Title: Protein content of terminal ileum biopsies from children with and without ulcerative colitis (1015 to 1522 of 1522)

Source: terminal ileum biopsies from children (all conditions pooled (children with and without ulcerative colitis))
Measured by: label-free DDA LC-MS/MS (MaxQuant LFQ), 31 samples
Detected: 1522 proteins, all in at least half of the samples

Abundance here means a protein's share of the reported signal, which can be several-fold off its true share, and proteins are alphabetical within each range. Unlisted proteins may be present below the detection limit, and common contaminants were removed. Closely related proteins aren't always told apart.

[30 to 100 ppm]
A1BG; ABHD11; ACOT1/ACOT2; ACSS2; ADAR; ADD3; ADRM1; AGMAT; AHSG; AIMP2; AIP; ALDH16A1; ALYREF; APOC3; APOD; ARL8A; ASAH1; ATAD3A/ATAD3B.
ATP2A3; ATP5MK; BASP1; BGN; BUB3; C1QC; CA2; CALML4; CASP6; CAVIN2; CBX3; CD163; CD163L1; CD36; CD74; CDHR2; CFB; CHCHD2/CHCHD2P9.
CHDH; CHMP1A; CLPP; CLU; CMAS; CNBP; CNN2; COL12A1; COL18A1; COMT; COPZ1; CORO7; COX7A2L; CPPED1; CPVL; CSTB; CTSA; CTSC.
CYB5A; CYP27A1; CYP2S1; DAP; DEK; DGKA; DHX15; DIABLO; DNAJC3; DUT; DYNC1LI2; EBP; EFTUD2; EHD4; EIF2S1; EIF2S2; EIF2S3/EIF2S3B; EIF3B.
EIF3D; EIF3F; EIF3H; EIF3I; EIF4G1; EIF5; EPHX2; ERO1A; ESYT1; ESYT2; EVL; F11R; FAM120A; FAM136A; FAM162A; FARSA; FBLN1; FDPS.
FIS1; FKBP3; FLNC; FLOT1; FMO1; FSCN1; G6PD; GAK; GALM; GARS1; GART; GHITM; GIMAP1; GIMAP4; GMPPA; GNAI3; GORASP2; GPD1L.
GPD2; GPT; GPX1; GRHPR; H2AC6; H2AZ2/H2AZ1; HARS1; HCLS1; HDAC1; HECTD3; HEPH; HINT2; HK2; HMGA1; HNMT; HNRNPH2; HPGD; HPRT1.
HSD11B2; HSPH1; IARS1; IDH3B; IGHG4; ILF2; ILVBL; ITGA1; ITIH2; JAKMIP1; KARS1; KCTD12; KLC4; KNG1; LAD1; LAMA4; LAMB2; LANCL1.
LGALS2; LIN7C; LMAN2; LSM3; LSM6; LUC7L2; LYPLA2; MACROH2A2; MAN2A1; MANF; MAPRE1; MARCKSL1; MCM3; MIF; MT-ND4; MT1F; MTCH2; MUC13.
MYLK; MYO15B; MYOF; NAGK; NAPA; NARS1; NASP; NCKAP1; NDUFA12; NDUFA5; NDUFA6; NDUFB6; NDUFS2; NDUFS8; NIBAN2; NID1; NIPSNAP1; NIT1.
NIT2; NLRP6; NOLC1; NOP58; NPC2; NSFL1C; NUCKS1; NUDT21; OCIAD1; OLA1; OLFM4; OPA1; OXCT1; PACSIN2; PAFAH1B1; PAK2; PALLD; PCCA.
PCCB; PCYOX1; PDLIM2; PGAM5; PGM2; PGM5; PLGRKT; PLVAP; PPIF; PPM1G; PPP1R12A; PPP3CA; PRDX4; PREP; PRKACA; PRPH; PRPS1; PRRC1.
PSMB1; PSMB2; PSMB6; PSMC1; PSMC3; PSMC4; PSMC5; PSMD11; PSMD13; PSMD3; PTMS; PTPRC; QARS1; RAB18; RAB21; RAB27A; RBBP7; RBM47.
RCC2; RCN1; RHOG; RMDN1; RNASET2; RPA1; RPL36; RUVBL1; RUVBL2; S100A16; SACM1L; SAFB; SAMM50; SAP18; SARS1; SBDS; SCCPDH; SEC13.
SEC23B; SEC24C; SEC61G; SEC62; SERPINA3; SERPINB5; SERPINC1; SF1; SF3A2; SF3A3; SF3B2; SGPL1; SH3GL1; SHMT1; SIAE; SLC25A13; SLIRP; SMARCC2.
SMC1A; SMC3; SMPD3; SNRPA; SNX1; SORD; SPINK1; SRP54; SRP68; SRRM2; SSR1; ST14; STAT1; STMN1; SUB1; SUPT16H; SURF4; SYK.
SYNGR2; SYNPO2; TAP1; TAP2; TBCA; TBL2; TCEA1; TECR; TFRC; TJP2; TMCC3; TMED2; TMEM43; TNPO1; TNS1; TOP1; TOR1AIP1; TPD52L2.
TPP1; TPR; TRAP1; TSN; TUBA4A; TWF1; TXNDC17; TXNL1; U2AF1; UBE2M; UBE2V2; USP14; USP7; VILL; VWF; YBX1; ZMPSTE24; ZRANB2.

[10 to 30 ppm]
ABCE1; ABHD10; ACADSB; ACP1; ACSL3; AFDN; AGPS; ALAD; ALDH1A3; ANXA3; AP1M2; APOBR; APOC2; ARF6; ARHGEF7; ASPH; ATP13A1.
ATP6V1C1; CAB39; CACYBP; CALU; CAPN5; CCDC6; CCS; CD14; CD2AP; CDK5RAP3; CENPV; CHMP1B; CHTOP; CISD1; CISD2; CLINT1; CNN3.
COASY; COL15A1; COX7C; CPB1; CPNE1; CPSF6; CRIP2; CSK; CYBA; DGLUCY; DNAJB1; DNPH1; DPP7; EHD1; EIF4E; EMC1; EML2.
ENDOD1; ENO2/ENO3; FAM151A; FAM3D; FMO5; GALK1; GCN1; GDI1; GET3; GGT5; GNAS; GNG2; GSTM1; GTF2I; HDHD3; HNRNPUL1; ICAM1.
IGHV3-15; IMPA1; IPO5; ITGA2; ITGA3; ITPR3; LAMA3; LAMC2; LARP1; LEMD2; LETM1; LIMS1/LIMS2; LRP1; LTF; MAP2K2; MARS1; MAT2B.
MBOAT7; MCCC1; MECP2; MMUT; MPO; MRPL43; MTDH; MTPN; MYO1B; NACA; NAE1; NDUFA8; NDUFB8; NID2; NME3; NUDT5; NUP210.
NUP93; OXSR1; PARP4; PCK1; PCYT2; PDE12; PDLIM7; PEX11B; PGM3; PLD3; PLPBP; PMPCA; PNP; PPM1A; PPP2R5D/PPP2R5C; PRKAA1; PRKAR1A.
PRKCD; PSMD14; PTGFRN; PURA; QDPR; RAB25; RAB35; RABL3; RAD50; RALB; RANBP2; RECQL; RETSAT; RPL38; RSU1; SCAMP2; SCGN.
SCO2; SDF2L1; SEC24A; SEC24D; SERPINF1; SETD3; SLC3A2; SMTN; SNRPG/SNRPGP15; SNX12; SNX5; SRPRB; SRSF5; SSRP1; STK24; STT3B; STX12.
TAF15; THUMPD1; THYN1; TMCO1; TMED9; TPMT; TPP2; TXNRD1; UAP1; UBA5; UBA6; UBTF; UBXN1; UCHL1; VBP1; VWA5A; WASHC2C.
XDH; YARS1; ZC3HAV1; ZZEF1.

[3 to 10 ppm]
DDX23; ECHDC1; HMGCS2; LPCAT2; LXN; MT1E; PADI2; PRCP; SEC16A; TOP2B.